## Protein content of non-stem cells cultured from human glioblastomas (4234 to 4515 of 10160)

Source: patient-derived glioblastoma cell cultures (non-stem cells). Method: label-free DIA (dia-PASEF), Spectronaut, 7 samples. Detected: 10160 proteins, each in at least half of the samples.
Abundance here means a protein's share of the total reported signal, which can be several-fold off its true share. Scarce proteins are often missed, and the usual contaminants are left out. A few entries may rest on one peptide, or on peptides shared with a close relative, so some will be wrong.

| symbol | protein name | abundance (ppm) | seen in |
| --- | --- | --- | --- |
| MRPS25 | Small ribosomal subunit protein mS25 | 25 | 7/7 |
| SAMD9L | Sterile alpha motif domain-containing protein 9-like | 25 | 7/7 |
| BAK1 | Bcl-2 homologous antagonist/killer | 25 | 7/7 |
| CD99L2 | CD99 antigen-like protein 2 | 25 | 7/7 |
| TRIM59 | Tripartite motif-containing protein 59 | 25 | 7/7 |
| RNF216 | E3 ubiquitin-protein ligase RNF216 | 25 | 7/7 |
| ERMP1 | Endoplasmic reticulum metallopeptidase 1 | 25 | 7/7 |
| HNMT | Histamine N-methyltransferase | 25 | 7/7 |
| GLIPR1 | Glioma pathogenesis-related protein 1 | 25 | 7/7 |
| TMEM47 | Transmembrane protein 47 | 25 | 7/7 |
| ANKHD1 | Ankyrin repeat and KH domain-containing protein 1 | 25 | 7/7 |
| JPH2 | Junctophilin-2 | 25 | 7/7 |
| RAP2C | Ras-related protein Rap-2c | 25 | 7/7 |
| RTF1 | RNA polymerase-associated protein RTF1 homolog | 25 | 7/7 |
| HFE | Hereditary hemochromatosis protein | 25 | 7/7 |
| STRADA | STE20-related kinase adapter protein alpha | 25 | 7/7 |
| PPID | Peptidyl-prolyl cis-trans isomerase D | 25 | 7/7 |
| JMJD6 | Bifunctional arginine demethylase and lysyl-hydroxylase JMJD6 | 25 | 7/7 |
| RNMT | mRNA cap guanine-N(7) methyltransferase | 25 | 7/7 |
| EIPR1 | EARP and GARP complex-interacting protein 1 | 25 | 7/7 |
| DUSP23 | Dual specificity protein phosphatase 23 | 25 | 7/7 |
| ACSF2 | Medium-chain acyl-CoA ligase ACSF2, mitochondrial | 25 | 7/7 |
| DIP2A | Disco-interacting protein 2 homolog A | 25 | 7/7 |
| COX5A | Cytochrome c oxidase subunit 5A, mitochondrial | 25 | 7/7 |
| RAF1 | RAF proto-oncogene serine/threonine-protein kinase | 25 | 7/7 |
| SMC4 | Structural maintenance of chromosomes protein 4 | 25 | 7/7 |
| LCLAT1 | Lysocardiolipin acyltransferase 1 | 25 | 7/7 |
| SLC25A10 | Mitochondrial dicarboxylate carrier | 25 | 7/7 |
| FOXJ2 | Forkhead box protein J2 | 25 | 7/7 |
| MRFAP1 | MORF4 family-associated protein 1 | 25 | 7/7 |
| ITSN2 | Intersectin-2 | 25 | 7/7 |
| SMARCD3 | SWI/SNF-related matrix-associated actin-dependent regulator of chromatin subfamily D member 3 | 25 | 7/7 |
| RPS6KB1 | Ribosomal protein S6 kinase beta-1 | 25 | 7/7 |
| PADI2 | Protein-arginine deiminase type-2 | 25 | 7/7 |
| ARRB1 | Beta-arrestin-1 | 25 | 7/7 |
| TSC2 | Tuberin | 25 | 7/7 |
| DOC2B | Double C2-like domain-containing protein beta | 25 | 7/7 |
| ADAMTS15 | A disintegrin and metalloproteinase with thrombospondin motifs 15 | 25 | 7/7 |
| PTPN2 | Tyrosine-protein phosphatase non-receptor type 2 | 25 | 7/7 |
| PNMA1 | Paraneoplastic antigen Ma1 | 25 | 7/7 |
| CUX2 | Homeobox protein cut-like 2 | 25 | 6/7 |
| PHLDB2 | Pleckstrin homology-like domain family B member 2 | 25 | 7/7 |
| NR2F2 | COUP transcription factor 2 | 25 | 7/7 |
| ZFYVE1 | Zinc finger FYVE domain-containing protein 1 | 25 | 7/7 |
| TBCK | TBC domain-containing protein kinase-like protein | 25 | 7/7 |
| FBL | rRNA 2'-O-methyltransferase fibrillarin | 25 | 7/7 |
| CNTLN | Centlein | 25 | 7/7 |
| TMED8 | Protein TMED8 | 25 | 7/7 |
| TSEN15 | tRNA-splicing endonuclease subunit Sen15 | 25 | 7/7 |
| MINK1 | Misshapen-like kinase 1 | 25 | 7/7 |
| KATNAL1 | Katanin p60 ATPase-containing subunit A-like 1 | 25 | 7/7 |
| RWDD2B | RWD domain-containing protein 2B | 25 | 7/7 |
| TRPT1 | tRNA 2'-phosphotransferase 1 | 25 | 7/7 |
| WLS | Protein wntless homolog | 24 | 7/7 |
| ZC3HAV1L | Zinc finger CCCH-type antiviral protein 1-like | 24 | 7/7 |
| ATG2B | Autophagy-related protein 2 homolog B | 24 | 7/7 |
| HDAC7 | Histone deacetylase 7 | 24 | 7/7 |
| OMG | Oligodendrocyte-myelin glycoprotein | 24 | 7/7 |
| NOVA1 | RNA-binding protein Nova-1 | 24 | 7/7 |
| TCEA2 | Transcription elongation factor A protein 2 | 24 | 7/7 |
| NDUFA11 | NADH dehydrogenase [ubiquinone] 1 alpha subcomplex subunit 11 | 24 | 7/7 |
| MZT2B | Mitotic-spindle organizing protein 2B | 24 | 7/7 |
| HSBP1 | Heat shock factor-binding protein 1 | 24 | 7/7 |
| TBC1D2B | TBC1 domain family member 2B | 24 | 7/7 |
| POLR2A | DNA-directed RNA polymerase II subunit RPB1 | 24 | 7/7 |
| AAMP | Angio-associated migratory cell protein | 24 | 7/7 |
| TRAPPC5 | Trafficking protein particle complex subunit 5 | 24 | 7/7 |
| MRPL44 | Large ribosomal subunit protein mL44 | 24 | 7/7 |
| TEX2 | Testis-expressed protein 2 | 24 | 7/7 |
| ALKBH1 | Nucleic acid dioxygenase ALKBH1 | 24 | 7/7 |
| MMP24OS | Protein MMP24OS | 24 | 7/7 |
| RANBP6 | Ran-binding protein 6 | 24 | 7/7 |
| GLMN | Glomulin | 24 | 7/7 |
| MAPK7 | Mitogen-activated protein kinase 7 | 24 | 7/7 |
| PIK3C2A | Phosphatidylinositol 4-phosphate 3-kinase C2 domain-containing subunit alpha | 24 | 7/7 |
| FERMT3 | Fermitin family homolog 3 | 24 | 7/7 |
| GTPBP1 | GTP-binding protein 1 | 24 | 7/7 |
| GCSH | Glycine cleavage system H protein, mitochondrial | 24 | 7/7 |
| CCND1 | G1/S-specific cyclin-D1 | 24 | 7/7 |
| GTF2E1 | General transcription factor IIE subunit 1 | 24 | 7/7 |
| POLR1C | DNA-directed RNA polymerases I and III subunit RPAC1 | 24 | 7/7 |
| KDM1B | Lysine-specific histone demethylase 2 | 24 | 7/7 |
| CST3 | Cystatin-C | 24 | 7/7 |
| PTPN3 | Tyrosine-protein phosphatase non-receptor type 3 | 24 | 5/7 |
| CHST14 | Carbohydrate sulfotransferase 14 | 24 | 7/7 |
| CLEC2B | C-type lectin domain family 2 member B | 24 | 4/7 |
| SDHC | Succinate dehydrogenase cytochrome b560 subunit, mitochondrial | 24 | 7/7 |
| QPCTL | Glutaminyl-peptide cyclotransferase-like protein | 24 | 7/7 |
| CSTF2 | Cleavage stimulation factor subunit 2 | 24 | 7/7 |
| ARHGEF17 | Rho guanine nucleotide exchange factor 17 | 24 | 7/7 |
| GRB10 | Growth factor receptor-bound protein 10 | 24 | 7/7 |
| CNTNAP1 | Contactin-associated protein 1 | 24 | 7/7 |
| PEX16 | Peroxisomal membrane protein PEX16 | 24 | 7/7 |
| SMG9 | Nonsense-mediated mRNA decay factor SMG9 | 24 | 7/7 |
| HDAC6 | Protein deacetylase HDAC6 | 24 | 7/7 |
| NOSIP | Nitric oxide synthase-interacting protein | 24 | 7/7 |
| TELO2 | Telomere length regulation protein TEL2 homolog | 24 | 7/7 |
| NPEPL1 | Probable aminopeptidase NPEPL1 | 24 | 7/7 |
| RAB29 | Ras-related protein Rab-7L1 | 24 | 7/7 |
| MRPL13 | Large ribosomal subunit protein uL13m | 24 | 7/7 |
| CTSL | Procathepsin L | 24 | 7/7 |
| BCL7B | B-cell CLL/lymphoma 7 protein family member B | 24 | 7/7 |
| UNC93B1 | Protein unc-93 homolog B1 | 24 | 7/7 |
| PAPOLA | Poly(A) polymerase alpha | 24 | 7/7 |
| MYO1D | Unconventional myosin-Id | 24 | 7/7 |
| NDUFB7 | NADH dehydrogenase [ubiquinone] 1 beta subcomplex subunit 7 | 24 | 7/7 |
| TP53RK | EKC/KEOPS complex subunit TP53RK | 24 | 7/7 |
| ALKBH4 | Alpha-ketoglutarate-dependent dioxygenase alkB homolog 4 | 24 | 7/7 |
| SH3D19 | SH3 domain-containing protein 19 | 24 | 7/7 |
| HTATIP2 | Protein HTATIP2 | 24 | 7/7 |
| RBM27 | RNA-binding protein 27 | 24 | 7/7 |
| DPY19L4 | Probable C-mannosyltransferase DPY19L4 | 24 | 7/7 |
| F11R | Junctional adhesion molecule A | 24 | 7/7 |
| CCNYL1 | Cyclin-Y-like protein 1 | 24 | 7/7 |
| HSPB7 | Heat shock protein beta-7 | 24 | 7/7 |
| WDR37 | WD repeat-containing protein 37 | 24 | 7/7 |
| LYRM4 | LYR motif-containing protein 4 | 24 | 7/7 |
| ASF1A | Histone chaperone ASF1A | 24 | 7/7 |
| CEMIP | Cell migration-inducing and hyaluronan-binding protein | 24 | 7/7 |
| PTGR3 | Prostaglandin reductase 3 | 24 | 7/7 |
| ORMDL1 | ORM1-like protein 1 | 24 | 7/7 |
| TGFBRAP1 | Transforming growth factor-beta receptor-associated protein 1 | 24 | 7/7 |
| MAP3K7 | Mitogen-activated protein kinase kinase kinase 7 | 24 | 7/7 |
| FUCA2 | Plasma alpha-L-fucosidase | 24 | 7/7 |
| STRN4 | Striatin-4 | 24 | 7/7 |
| NAA40 | N-alpha-acetyltransferase 40 | 24 | 7/7 |
| ANK1 | Ankyrin-1 | 24 | 7/7 |
| SLC16A6 | Monocarboxylate transporter 7 | 24 | 6/7 |
| GTF2H4 | General transcription factor IIH subunit 4 | 24 | 7/7 |
| GALT | Galactose-1-phosphate uridylyltransferase | 24 | 7/7 |
| SIK3 | Serine/threonine-protein kinase SIK3 | 24 | 7/7 |
| PNKD | Probable thioesterase PNKD | 24 | 7/7 |
| HPS3 | BLOC-2 complex member HPS3 | 24 | 7/7 |
| DBT | Lipoamide acyltransferase component of branched-chain alpha-keto acid dehydrogenase complex, mitochondrial | 24 | 7/7 |
| STAT6 | Signal transducer and activator of transcription 6 | 24 | 7/7 |
| SHMT1 | Serine hydroxymethyltransferase, cytosolic | 24 | 7/7 |
| CDKAL1 | Threonylcarbamoyladenosine tRNA methylthiotransferase | 24 | 7/7 |
| BRAT1 | Integrator complex assembly factor BRAT1 | 24 | 7/7 |
| CD14 | Monocyte differentiation antigen CD14 | 24 | 7/7 |
| TRIM2 | Tripartite motif-containing protein 2 | 24 | 7/7 |
| COX7A2L | Cytochrome c oxidase subunit 7A2-like, mitochondrial | 24 | 7/7 |
| HSD17B7 | 3-keto-steroid reductase/17-beta-hydroxysteroid dehydrogenase 7 | 24 | 7/7 |
| CD74 | HLA class II histocompatibility antigen gamma chain | 24 | 5/7 |
| ANKS1A | Ankyrin repeat and SAM domain-containing protein 1A | 24 | 7/7 |
| OCC1 | Overexpressed in colon carcinoma 1 protein | 24 | 7/7 |
| MARK2 | Serine/threonine-protein kinase MARK2 | 24 | 7/7 |
| TRMT1 | tRNA (guanine(26)-N(2))-dimethyltransferase | 24 | 7/7 |
| PHF5A | PHD finger-like domain-containing protein 5A | 24 | 7/7 |
| WDR18 | WD repeat-containing protein 18 | 24 | 7/7 |
| ROBO1 | Roundabout homolog 1 | 24 | 7/7 |
| SLC30A9 | Proton-coupled zinc antiporter SLC30A9, mitochondrial | 24 | 7/7 |
| REEP3 | Receptor expression-enhancing protein 3 | 24 | 7/7 |
| TIMM10 | Mitochondrial import inner membrane translocase subunit Tim10 | 24 | 7/7 |
| COA6 | Cytochrome c oxidase assembly factor 6 homolog | 24 | 7/7 |
| FRG1 | Protein FRG1 | 24 | 7/7 |
| KDM1A | Lysine-specific histone demethylase 1A | 24 | 7/7 |
| CALCOCO2 | Calcium-binding and coiled-coil domain-containing protein 2 | 24 | 7/7 |
| CAPN7 | Calpain-7 | 24 | 7/7 |
| POMGNT1 | Protein O-linked-mannose beta-1,2-N-acetylglucosaminyltransferase 1 | 24 | 7/7 |
| TRIM26 | Tripartite motif-containing protein 26 | 24 | 7/7 |
| GEMIN4 | Gem-associated protein 4 | 24 | 7/7 |
| RTL8A | Retrotransposon Gag-like protein 8A | 24 | 7/7 |
| ZNF606 | Zinc finger protein 606 | 24 | 7/7 |
| TSPAN6 | Tetraspanin-6 | 23 | 7/7 |
| CHURC1 | Protein Churchill | 23 | 7/7 |
| RPRD2 | Regulation of nuclear pre-mRNA domain-containing protein 2 | 23 | 7/7 |
| LXN | Latexin | 23 | 7/7 |
| PTEN | Phosphatidylinositol 3,4,5-trisphosphate 3-phosphatase and dual-specificity protein phosphatase PTEN | 23 | 7/7 |
| ECD | Protein ecdysoneless homolog | 23 | 7/7 |
| IMPACT | Protein IMPACT | 23 | 7/7 |
| CLN3 | Battenin | 23 | 7/7 |
| ADGRB1 | Adhesion G protein-coupled receptor B1 | 23 | 7/7 |
| GRAMD1A | Protein Aster-A | 23 | 7/7 |
| SERINC3 | Serine incorporator 3 | 23 | 7/7 |
| MGAT4B | Alpha-1,3-mannosyl-glycoprotein 4-beta-N-acetylglucosaminyltransferase B | 23 | 7/7 |
| CSMD1 | CUB and sushi domain-containing protein 1 | 23 | 6/7 |
| PEX5 | Peroxisomal targeting signal 1 receptor | 23 | 7/7 |
| USP4 | Ubiquitin carboxyl-terminal hydrolase 4 | 23 | 7/7 |
| VAMP8 | Vesicle-associated membrane protein 8 | 23 | 7/7 |
| CCNDBP1 | Cyclin-D1-binding protein 1 | 23 | 7/7 |
| GCA | Grancalcin | 23 | 7/7 |
| NUDT1 | Oxidized purine nucleoside triphosphate hydrolase | 23 | 7/7 |
| GPR176 | G-protein coupled receptor 176 | 23 | 7/7 |
| C9orf78 | Splicing factor C9orf78 | 23 | 7/7 |
| PLSCR3 | Phospholipid scramblase 3 | 23 | 7/7 |
| MSRB2 | Methionine-R-sulfoxide reductase B2, mitochondrial | 23 | 7/7 |
| ITPR3 | Inositol 1,4,5-trisphosphate-gated calcium channel ITPR3 | 23 | 7/7 |
| EIF5A2 | Eukaryotic translation initiation factor 5A-2 | 23 | 7/7 |
| ELMOD2 | ELMO domain-containing protein 2 | 23 | 7/7 |
| BAIAP2 | BAR/IMD domain-containing adapter protein 2 | 23 | 7/7 |
| SIAE | Sialate O-acetylesterase | 23 | 7/7 |
| RGS22 | Regulator of G-protein signaling 22 | 23 | 7/7 |
| STK25 | Serine/threonine-protein kinase 25 | 23 | 7/7 |
| NRCAM | Neuronal cell adhesion molecule | 23 | 7/7 |
| TTC9C | Tetratricopeptide repeat protein 9C | 23 | 7/7 |
| OSBPL3 | Oxysterol-binding protein-related protein 3 | 23 | 7/7 |
| PXDC1 | PX domain-containing protein 1 | 23 | 7/7 |
| MARK3 | MAP/microtubule affinity-regulating kinase 3 | 23 | 7/7 |
| LAMTOR5 | Ragulator complex protein LAMTOR5 | 23 | 7/7 |
| MTO1 | 5-taurinomethyluridine-[tRNA] synthase subunit MTO1, mitochondrial | 23 | 7/7 |
| ADAMTS12 | A disintegrin and metalloproteinase with thrombospondin motifs 12 | 23 | 7/7 |
| DDX18 | ATP-dependent RNA helicase DDX18 | 23 | 7/7 |
| NUBP1 | Cytosolic Fe-S cluster assembly factor NUBP1 | 23 | 7/7 |
| DNAH17 | Dynein axonemal heavy chain 17 | 23 | 7/7 |
| PPAT | Amidophosphoribosyltransferase | 23 | 7/7 |
| WWTR1 | WW domain-containing transcription regulator protein 1 | 23 | 7/7 |
| MAPK9 | Mitogen-activated protein kinase 9 | 23 | 7/7 |
| VPS26B | Vacuolar protein sorting-associated protein 26B | 23 | 7/7 |
| BAD | Bcl2-associated agonist of cell death | 23 | 7/7 |
| TMEM201 | Transmembrane protein 201 | 23 | 7/7 |
| ENDOG | Endonuclease G, mitochondrial | 23 | 7/7 |
| MEST | Mesoderm-specific transcript homolog protein | 23 | 7/7 |
| SRXN1 | Sulfiredoxin-1 | 23 | 7/7 |
| MRPL4 | Large ribosomal subunit protein uL4m | 23 | 7/7 |
| GFM2 | Ribosome-releasing factor 2, mitochondrial | 23 | 7/7 |
| GOLPH3L | Golgi phosphoprotein 3-like | 23 | 7/7 |
| POMP | Proteasome maturation protein | 23 | 7/7 |
| SHPK | Sedoheptulokinase | 23 | 7/7 |
| IREB2 | Iron-responsive element-binding protein 2 | 23 | 7/7 |
| IQCC | IQ domain-containing protein C | 23 | 7/7 |
| ITPR2 | Inositol 1,4,5-trisphosphate-gated calcium channel ITPR2 | 23 | 7/7 |
| FBXO30 | F-box only protein 30 | 23 | 7/7 |
| INTS2 | Integrator complex subunit 2 | 23 | 7/7 |
| SLC11A2 | Natural resistance-associated macrophage protein 2 | 23 | 7/7 |
| ZC3H7A | Zinc finger CCCH domain-containing protein 7A | 23 | 7/7 |
| FADS1 | Acyl-CoA (8-3)-desaturase | 23 | 7/7 |
| AP1AR | AP-1 complex-associated regulatory protein | 23 | 7/7 |
| INPP4A | Inositol polyphosphate-4-phosphatase type I A | 23 | 7/7 |
| UGCG | Ceramide glucosyltransferase | 23 | 7/7 |
| TOLLIP | Toll-interacting protein | 23 | 7/7 |
| ARHGAP31 | Rho GTPase-activating protein 31 | 23 | 7/7 |
| ARB2A | Cotranscriptional regulator ARB2A | 23 | 7/7 |
| FAM219A | Protein FAM219A | 23 | 7/7 |
| POP7 | Ribonuclease P protein subunit p20 | 23 | 7/7 |
| FGFBP3 | Fibroblast growth factor-binding protein 3 | 23 | 7/7 |
| MCUB | Calcium uniporter regulatory subunit MCUb, mitochondrial | 23 | 7/7 |
| CHKB | Choline/ethanolamine kinase | 23 | 7/7 |
| PCCA | Propionyl-CoA carboxylase alpha chain, mitochondrial | 23 | 7/7 |
| TUSC3 | Dolichyl-diphosphooligosaccharide--protein glycosyltransferase subunit TUSC3 | 23 | 7/7 |
| PDK1 | [Pyruvate dehydrogenase (acetyl-transferring)] kinase isozyme 1, mitochondrial | 23 | 7/7 |
| NME7 | Nucleoside diphosphate kinase homolog 7 | 23 | 7/7 |
| SIN3A | Paired amphipathic helix protein Sin3a | 23 | 7/7 |
| WDR91 | WD repeat-containing protein 91 | 23 | 7/7 |
| CRTC1 | CREB-regulated transcription coactivator 1 | 23 | 7/7 |
| SH3BGR | SH3 domain-binding glutamic acid-rich protein | 23 | 7/7 |
| POLR2J2 | DNA-directed RNA polymerase II subunit RPB11-b1 | 23 | 7/7 |
| SLC4A1AP | Kanadaptin | 23 | 7/7 |
| TMEM11 | Transmembrane protein 11, mitochondrial | 23 | 7/7 |
| MAN2C1 | Alpha-mannosidase 2C1 | 23 | 7/7 |
| PPWD1 | Peptidylprolyl isomerase domain and WD repeat-containing protein 1 | 23 | 7/7 |
| MCM3AP | Germinal-center associated nuclear protein | 23 | 7/7 |
| CAMKK2 | Calcium/calmodulin-dependent protein kinase kinase 2 | 23 | 7/7 |
| GNA12 | Guanine nucleotide-binding protein subunit alpha-12 | 23 | 7/7 |
| CASC3 | Protein CASC3 | 23 | 7/7 |
| DNAAF10 | Dynein axonemal assembly factor 10 | 23 | 7/7 |
| KXD1 | KxDL motif-containing protein 1 | 23 | 7/7 |
| ABAT | 4-aminobutyrate aminotransferase, mitochondrial | 23 | 7/7 |
| YIPF3 | Protein YIPF3 | 23 | 7/7 |
| NDUFA8 | NADH dehydrogenase [ubiquinone] 1 alpha subcomplex subunit 8 | 22 | 7/7 |
| FLYWCH2 | FLYWCH family member 2 | 22 | 7/7 |
| UBL7 | Ubiquitin-like protein 7 | 22 | 7/7 |
| STARD9 | StAR-related lipid transfer protein 9 | 22 | 7/7 |
| BCAM | Basal cell adhesion molecule | 22 | 7/7 |
| ZEB2 | Zinc finger E-box-binding homeobox 2 | 22 | 7/7 |
| DCAF1 | DDB1- and CUL4-associated factor 1 | 22 | 7/7 |
| SMARCA4 | SWI/SNF-related matrix-associated actin-dependent regulator of chromatin subfamily A member 4 | 22 | 7/7 |
| ISOC2 | Isochorismatase domain-containing protein 2 | 22 | 7/7 |
| ERCC1 | DNA excision repair protein ERCC-1 | 22 | 7/7 |
| SUB1 | Activated RNA polymerase II transcriptional coactivator p15 | 22 | 7/7 |
| UQCC1 | Ubiquinol-cytochrome c reductase complex assembly factor 1 | 22 | 7/7 |
| CCDC134 | Coiled-coil domain-containing protein 134 | 22 | 7/7 |
| BLTP3A | Bridge-like lipid transfer protein family member 3A | 22 | 7/7 |
| MORF4L2 | Mortality factor 4-like protein 2 | 22 | 7/7 |
| PPP3CA | Protein phosphatase 3 catalytic subunit alpha | 22 | 7/7 |
| IGFBP5 | Insulin-like growth factor-binding protein 5 | 22 | 7/7 |
| HSD17B11 | Estradiol 17-beta-dehydrogenase 11 | 22 | 7/7 |
| AARSD1 | Alanyl-tRNA editing protein Aarsd1 | 22 | 7/7 |
| PDS5B | Sister chromatid cohesion protein PDS5 homolog B | 22 | 7/7 |
| PSD3 | PH and SEC7 domain-containing protein 3 | 22 | 7/7 |
| ERCC4 | DNA repair endonuclease XPF | 22 | 7/7 |
| ARID1A | AT-rich interactive domain-containing protein 1A | 22 | 7/7 |
| TLE4 | Transducin-like enhancer protein 4 | 22 | 7/7 |